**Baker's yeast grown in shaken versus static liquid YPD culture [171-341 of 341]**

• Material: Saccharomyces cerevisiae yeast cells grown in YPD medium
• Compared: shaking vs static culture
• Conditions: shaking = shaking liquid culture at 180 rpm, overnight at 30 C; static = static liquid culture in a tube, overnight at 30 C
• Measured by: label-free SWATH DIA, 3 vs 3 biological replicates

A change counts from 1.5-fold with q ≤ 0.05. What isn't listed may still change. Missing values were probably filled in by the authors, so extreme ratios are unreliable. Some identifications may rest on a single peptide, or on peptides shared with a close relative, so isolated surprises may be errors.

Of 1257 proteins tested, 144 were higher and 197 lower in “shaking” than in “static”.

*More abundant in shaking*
CENPK1137D_4280: 2-fold, 3/3 agree; VIN7_1269: 2-fold, 3/3 agree; CENPK1137D_2616: 2-fold, 3/3 agree; CENPK1137D_3668: 2-fold, 3/3 agree; CENPK1137D_1503: 2-fold, 3/3 agree; CENPK1137D_925: 2-fold, 3/3 agree; CENPK1137D_4121: 1.9-fold, 3/3 agree; CENPK1137D_3811: 1.9-fold, 3/3 agree; CENPK1137D_3834: 1.9-fold, 3/3 agree; ERB1: 1.9-fold, 3/3 agree; CENPK1137D_1962: 1.9-fold, 3/3 agree; LYS12: 1.9-fold, 3/3 agree; CENPK1137D_5292: 1.9-fold, 3/3 agree; CENPK1137D_265: 1.9-fold, 3/3 agree; CENPK1137D_2647: 1.9-fold, 3/3 agree; CENPK1137D_4943: 1.8-fold, 3/3 agree; ERG20_1: 1.8-fold, 3/3 agree; ADE4: 1.8-fold, 3/3 agree; CENPK1137D_1745: 1.8-fold, 3/3 agree; MGM101: 1.8-fold, 3/3 agree; VIN7_2163: 1.8-fold, 3/3 agree; CENPK1137D_148: 1.7-fold, 3/3 agree; CENPK1137D_4646: 1.7-fold, 3/3 agree; VIN7_0486: 1.7-fold, 3/3 agree; CENPK1137D_4259: 1.7-fold, 3/3 agree; SUP35: 1.7-fold, 3/3 agree; CENPK1137D_1161: 1.7-fold, 3/3 agree; CENPK1137D_1721: 1.7-fold, 3/3 agree.
CENPK1137D_919: 1.7-fold, 3/3 agree; CENPK1137D_3444: 1.7-fold, 3/3 agree; CENPK1137D_3453: 1.7-fold, 3/3 agree; CENPK1137D_4809: 1.7-fold, 3/3 agree; CENPK1137D_3619: 1.7-fold, 3/3 agree; CENPK1137D_1573: 1.7-fold, 3/3 agree; CENPK1137D_122: 1.7-fold, 3/3 agree; CENPK1137D_717: 1.6-fold, 3/3 agree; CENPK1137D_3249: 1.6-fold, 3/3 agree; K7_DBP2: 1.6-fold, 3/3 agree; CENPK1137D_3068: 1.6-fold, 3/3 agree; CENPK1137D_724: 1.6-fold, 3/3 agree; AWRI1631_90260: 1.6-fold, 3/3 agree; CENPK1137D_1837: 1.6-fold, 3/3 agree; CENPK1137D_112: 1.6-fold, 3/3 agree; CENPK1137D_2826: 1.6-fold, 3/3 agree; CENPK1137D_3459: 1.6-fold, 3/3 agree; CENPK1137D_3742: 1.6-fold, 3/3 agree; CENPK1137D_4822: 1.6-fold, 3/3 agree; CENPK1137D_3661: 1.6-fold, 3/3 agree; K7_SSA2: 1.6-fold, 3/3 agree; CENPK1137D_3964: 1.6-fold, 3/3 agree; VIN7_3869: 1.6-fold, 3/3 agree; VIN7_3135: 1.5-fold, 3/3 agree; K7_ATP2: 1.5-fold, 3/3 agree; CENPK1137D_1157: 1.5-fold, 3/3 agree; CENPK1137D_4058: 1.5-fold, 3/3 agree; CENPK1137D_1093: 1.5-fold, 3/3 agree.
CENPK1137D_5278: 1.5-fold, 3/3 agree; CENPK1137D_2443: 1.5-fold, 3/3 agree; K7_BAT2: 1.5-fold, 3/3 agree.

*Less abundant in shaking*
VIN7_2323: 2.6-fold, 3/3 agree; CENPK1137D_2246: 2.6-fold, 3/3 agree; K7_RPS30B: 2.6-fold, 3/3 agree; CENPK1137D_970: 2.5-fold, 3/3 agree; CENPK1137D_4898: 2.5-fold, 3/3 agree; CENPK1137D_1806: 2.5-fold, 3/3 agree; UTR4: 2.5-fold, 3/3 agree; SSE1: 2.5-fold, 3/3 agree; CENPK1137D_1872: 2.4-fold, 3/3 agree; K7_RPL16B: 2.4-fold, 3/3 agree; HXT4: 2.4-fold, 3/3 agree; EC1118_1L7_1442g: 2.4-fold, 3/3 agree; CENPK1137D_4675: 2.4-fold, 3/3 agree; CENPK1137D_2971: 2.4-fold, 3/3 agree; KO01_01441: 2.4-fold, 3/3 agree; CENPK1137D_819: 2.3-fold, 3/3 agree; CENPK1137D_476: 2.3-fold, 3/3 agree; CENPK1137D_1544: 2.3-fold, 3/3 agree.
VIN7_0487: 2.3-fold, 3/3 agree; CENPK1137D_343: 2.3-fold, 3/3 agree; GPD2: 2.3-fold, 3/3 agree; CENPK1137D_1155: 2.3-fold, 3/3 agree; CENPK1137D_3775: 2.3-fold, 3/3 agree; CENPK1137D_5439: 2.3-fold, 3/3 agree; CENPK1137D_676: 2.2-fold, 3/3 agree; CENPK1137D_3503: 2.2-fold, 3/3 agree; CENPK1137D_3675: 2.2-fold, 3/3 agree; CENPK1137D_342: 2.2-fold, 3/3 agree; CENPK1137D_2840: 2.2-fold, 3/3 agree; VIN7_4121: 2.2-fold, 3/3 agree; CENPK1137D_1009: 2.2-fold, 3/3 agree; CENPK1137D_1737: 2.2-fold, 3/3 agree; CENPK1137D_1927: 2.2-fold, 3/3 agree; VIN7_0941: 2.2-fold, 3/3 agree; CENPK1137D_1738: 2.1-fold, 3/3 agree; CENPK1137D_5399: 2.1-fold, 3/3 agree.
CENPK1137D_5435: 2.1-fold, 3/3 agree; CENPK1137D_2389: 2.1-fold, 3/3 agree; CENPK1137D_4577: 2.1-fold, 3/3 agree; CENPK1137D_3016: 2.1-fold, 3/3 agree; CENPK1137D_4673: 2.1-fold, 3/3 agree; CENPK1137D_923: 2-fold, 3/3 agree; YPL154C: 2-fold, 3/3 agree; CENPK1137D_3048: 2-fold, 3/3 agree; CENPK1137D_3003: 2-fold, 3/3 agree; CENPK1137D_379: 2-fold, 3/3 agree; CENPK1137D_1556: 2-fold, 3/3 agree; CENPK1137D_757: 2-fold, 3/3 agree; VIN7_2082: 2-fold, 3/3 agree; CENPK1137D_5249: 2-fold, 3/3 agree; K7_RPL20B: 2-fold, 3/3 agree; CENPK1137D_4469: 2-fold, 3/3 agree; CENPK1137D_742: 2-fold, 3/3 agree; K7_OYE2: 1.9-fold, 3/3 agree.
CENPK1137D_4891: 1.9-fold, 3/3 agree; CENPK1137D_2083: 1.9-fold, 3/3 agree; CENPK1137D_740: 1.9-fold, 3/3 agree; CENPK1137D_461: 1.9-fold, 3/3 agree; CENPK1137D_2183: 1.9-fold, 3/3 agree; TFP1: 1.9-fold, 3/3 agree; CENPK1137D_1012: 1.9-fold, 3/3 agree; CENPK1137D_2251: 1.8-fold, 3/3 agree; RPL13B: 1.8-fold, 3/3 agree; CENPK1137D_5334: 1.8-fold, 3/3 agree; CENPK1137D_1679: 1.8-fold, 3/3 agree; ADK1: 1.8-fold, 3/3 agree; CENPK1137D_2933: 1.8-fold, 3/3 agree; CENPK1137D_2349: 1.8-fold, 3/3 agree; SPAR_M00030: 1.8-fold, 3/3 agree; CENPK1137D_3797: 1.8-fold, 3/3 agree; CENPK1137D_3491: 1.8-fold, 3/3 agree; CENPK1137D_4456: 1.8-fold, 3/3 agree.
CENPK1137D_1151: 1.8-fold, 3/3 agree; CENPK1137D_3252: 1.8-fold, 3/3 agree; CENPK1137D_4436: 1.7-fold, 3/3 agree; CENPK1137D_1076: 1.7-fold, 3/3 agree; CENPK1137D_44: 1.7-fold, 3/3 agree; TDH3: 1.7-fold, 3/3 agree; KRE2: 1.7-fold, 3/3 agree; CENPK1137D_4526: 1.7-fold, 3/3 agree; CENPK1137D_25: 1.7-fold, 3/3 agree; BMH1_1: 1.7-fold, 3/3 agree; CENPK1137D_2315: 1.7-fold, 3/3 agree; CENPK1137D_4742: 1.7-fold, 3/3 agree; CENPK1137D_2404: 1.7-fold, 3/3 agree; VIN7_3654: 1.7-fold, 3/3 agree; CENPK1137D_382: 1.7-fold, 3/3 agree; FBA1: 1.6-fold, 3/3 agree; CENPK1137D_5143: 1.6-fold, 3/3 agree; CENPK1137D_353: 1.6-fold, 3/3 agree.
STT4: 1.6-fold, 3/3 agree; VIN7_4334: 1.6-fold, 3/3 agree; LSB3_2: 1.6-fold, 3/3 agree; CENPK1137D_2035: 1.6-fold, 3/3 agree; CENPK1137D_1510: 1.6-fold, 3/3 agree; CENPK1137D_1028: 1.6-fold, 3/3 agree; VIN7_0947: 1.6-fold, 3/3 agree; CENPK1137D_3610: 1.6-fold, 3/3 agree; CENPK1137D_1980: 1.6-fold, 3/3 agree; CENPK1137D_242: 1.6-fold, 3/3 agree; CENPK1137D_3627: 1.6-fold, 3/3 agree; CENPK1137D_2899: 1.6-fold, 3/3 agree; CENPK1137D_4579: 1.5-fold, 3/3 agree; CENPK1137D_2269: 1.5-fold, 3/3 agree; CENPK1137D_1875: 1.5-fold, 3/3 agree; CENPK1137D_3788: 1.5-fold, 3/3 agree; CENPK1137D_4198: 1.5-fold, 3/3 agree; CDC19: 1.5-fold, 3/3 agree.
CENPK1137D_5103: 1.5-fold, 3/3 agree; CENPK1137D_4298: 1.5-fold, 3/3 agree; CENPK1137D_3698: 1.5-fold, 3/3 agree; CENPK1137D_4843: 1.5-fold, 3/3 agree.